## Mus musculus EF-hand calcium-binding domain-containing protein 7 (Efcab7)

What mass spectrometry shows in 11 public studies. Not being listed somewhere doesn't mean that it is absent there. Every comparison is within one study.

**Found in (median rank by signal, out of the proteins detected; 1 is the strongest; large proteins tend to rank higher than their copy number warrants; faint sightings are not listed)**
* MIN6 cells [#1900 of 8300 (1 study)]
* Hepa 1-6 cells [#3400 of 7800 (1 study)]
* B16-F10 cells [#4000 of 7400 (1 study)]
* ML-1 cells [#4500 of 7100 (1 study)]
* podocytes [#4700 of 7400 (1 study)]
* round spermatids [#4600 of 7000 (1 study)]

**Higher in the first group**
* quiescent primary lung fibroblasts from mice, grown to confluence in culture | 32 °C vs 37 °C, both in 350 mOsm/l medium | 1.3-fold (n=2)

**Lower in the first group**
* allograft tumors of mouse melanoma cells grown in C57BL/6 mice | Ndufs4 knockout vs non-targeting control | 1.5-fold (n=4)
* sorted male germ cells from mouse testis | round spermatids vs late diplotene spermatocytes | 1.5-fold (n=3)

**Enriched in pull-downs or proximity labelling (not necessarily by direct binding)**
* TurboGFP-Trap pull-downs from mouse IBA brown pre-adipocyte cells with doxycycline-inducible tGFP constructs | TRIB3-tGFP pull-down vs tGFP alone | 2.2-fold (n=3)
* streptavidin pull-downs from biotin-labelled mouse IMCD3 cells | cilia-targeted BioID2 vs BioID2 alone, both wild type | quantified only in cilia-BioID2 WT (n=6, technical repeats)
* streptavidin pull-downs from mouse IMCD3 cells expressing BioID2 fusion constructs | cilia-targeted BioID2 vs BioID2 alone, in Dlg1 knockout cells | quantified only in cilia-BioID2 Dlg1 KO (n=6, technical repeats)

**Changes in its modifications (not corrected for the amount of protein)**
* S200 phosphorylation (Q8VDY4): quiescent primary lung fibroblasts from mice, grown to confluence in culture | 32 °C vs 37 °C, both in 350 mOsm/l medium | 2.5-fold higher (n=2)
* S212 phosphorylation (Q8VDY4): mouse Ba/F3 pro-B cells expressing JAK2 | EPO vs untreated, wild-type JAK2 | 2.3-fold lower (n=4)
* S212 phosphorylation (Q8VDY4): mouse Ba/F3 pro-B cells expressing JAK2 | ruxolitinib and EPO vs EPO alone, wild-type JAK2 | 1.8-fold higher (n=4)